**ISF1 Increasing suppression factor 1 in Saccharomyces cerevisiae [P32488]**

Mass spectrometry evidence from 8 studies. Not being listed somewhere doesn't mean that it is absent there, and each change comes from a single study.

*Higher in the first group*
• Saccharomyces cerevisiae BY4741 cells | 2 h glycerol at 37°C vs glucose, wild type | 130-fold (n=4)
• whole cells of Saccharomyces cerevisiae strain BY4741 | oleate vs glucose as carbon source | 2.2-fold (n=4)
• mitochondria isolated from Saccharomyces cerevisiae YPH499 cells | 37 °C vs 23 °C in wild type | 2-fold (n=4)

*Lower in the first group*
• whole-cell extract of alpha-factor G1-arrested Saccharomyces cerevisiae cells | Zeocin vs untreated, in wild-type cells | 1.8-fold (n=3)
• whole-cell extract of alpha-factor G1-arrested Saccharomyces cerevisiae cells | Zeocin vs untreated, in arp8 deletion cells | 2-fold (n=3)

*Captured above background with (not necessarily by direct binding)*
• streptavidin pull-downs of desthiobiotin-labeled proteins from Saccharomyces cerevisiae cells | DestniID-Odc1 proximity labeling vs empty-vector control | quantified only in DestniID-Odc1 (n=3)

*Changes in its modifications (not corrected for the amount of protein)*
• S119 phosphorylation (P32488): Saccharomyces cerevisiae cells grown in SD medium | 8 days of starvation vs exponential growth, both untreated | 1.9-fold higher (n=3)
• S119 phosphorylation (P32488): Saccharomyces cerevisiae cells grown in SD medium | heat shock vs exponential growth, both untreated | 3.4-fold higher (n=3)
• S119 phosphorylation (P32488): Saccharomyces cerevisiae wild-type cells grown in synthetic dextrose complete medium | nitrogen starvation vs exponential growth, wild type | 2.2-fold higher (n=6)
• S127 phosphorylation (P32488): Saccharomyces cerevisiae cells grown in SD medium | 8 days of starvation vs exponential growth, both untreated | quantified only in day 8 untreated (n=3)
• S127 phosphorylation (P32488): Saccharomyces cerevisiae cells grown in SD medium | heat shock vs exponential growth, both untreated | quantified only in heat shock untreated (n=3)
• S135 phosphorylation (P32488): Saccharomyces cerevisiae cells grown in SD medium | 8 days of starvation vs exponential growth, both untreated | 1.7-fold higher (n=3)
• S157 phosphorylation (P32488): Saccharomyces cerevisiae cells grown in SD medium | 8 days of starvation vs exponential growth, both untreated | quantified only in day 8 untreated (n=3)
• S284 phosphorylation (P32488): Saccharomyces cerevisiae cells grown in synthetic dextrose complete medium | rapamycin for 1 h vs untreated, in npr1 deletion cells | 1.6-fold higher (n=3)
• S284 phosphorylation (P32488): Saccharomyces cerevisiae wild-type cells grown in synthetic dextrose complete medium | nitrogen starvation vs exponential growth, wild type | 2.4-fold higher (n=6)